# Stk4 non-specific serine/threonine protein kinase, Rattus norvegicus

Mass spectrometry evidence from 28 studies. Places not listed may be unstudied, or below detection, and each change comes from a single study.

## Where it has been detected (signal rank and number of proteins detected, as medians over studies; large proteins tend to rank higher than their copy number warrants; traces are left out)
- thymus [#1100 of 3800 (1 study)]
- blood [#780 of 1400 (1 study)]
- heart primordium [#1900 of 7200 (1 study)]
- lung [#2100 of 7600 (2 studies, 1600 to 2500)]
- primitive heart tube [#2100 of 7100 (1 study)]
- INS-1 cells [#1800 of 5000 (1 study)]
- Sertoli cells [#2000 of 4400 (1 study)]
- NR8383 cells [#2600 of 6000 (1 study)]
- liver [#2400 of 5300 (2 studies, 1800 to 3000)]
- testis [#2700 of 5600 (1 study)]
- bone marrow mesenchymal stromal cells [#3300 of 7300 (1 study)]
- spermatocytes [#2600 of 4300 (1 study)]
- hippocampus [#3600 of 8000 (3 studies, 3300 to 4300)]
- frontal cortex [#3400 of 6700 (1 study)]
- R28 cells [#2700 of 4200 (1 study)]
- kidney [#3600 of 7300 (3 studies, 2600 to 3900)]
- spermatids [#2700 of 4200 (1 study)]
- cardiomyocytes [#3100 of 5500 (1 study)]
- INS-1E cells [#4300 of 10000 (1 study)]
- cortical neurons [#3100 of 4700 (1 study)]
- trigeminal ganglion [#3300 of 4800 (1 study)]
- neurointermediate lobe of pituitary [#4200 of 7400 (2 studies, 3600 to 4800)]
- left atrium [#3800 of 5600 (1 study)]
- right atrium [#3800 of 5700 (1 study)]
- spinal cord [#4100 of 6700 (2 studies, 3400 to 4900)]

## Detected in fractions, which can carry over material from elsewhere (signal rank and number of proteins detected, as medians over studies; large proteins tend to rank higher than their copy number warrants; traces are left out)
- INS-1E cells, cytoplasm [#2000 of 6800 (1 study)]

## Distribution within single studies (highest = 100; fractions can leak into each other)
- fractions of INS-1E cells: cytoplasm 100, whole 29, nucleus 6, membranes 3

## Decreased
- angiotumoroid (tumor cells plus microvascular fragments) vs microvascular fragment spheroid — angiotumoroids of primary rat breast tumor cells co-cultured with adipose-derived microvascular fragments in low-attachment culture vs spheroids of rat adipose-derived microvascular fragments grown in low-attachment culture — quantified only in MVF spheroid (n=4)

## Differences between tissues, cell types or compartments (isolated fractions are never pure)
- defect callus with scaffold vs contralateral bone, diabetic rats, 21 days — femoral bone tissue of rats — 1.3× lower (n=4)
- cytoplasm vs total lysate — Rattus norvegicus INS-1E cells — 2.5× higher (n=3)
- membrane fraction vs total lysate — Rattus norvegicus INS-1E cells — 12× lower (n=3)
- nucleus vs total lysate — Rattus norvegicus INS-1E cells — 4.8× lower (n=3)
- lung vs kidney — Rattus norvegicus — 1.7× higher (n=4)
- testis vs kidney — Rattus norvegicus — 1.8× higher (n=4)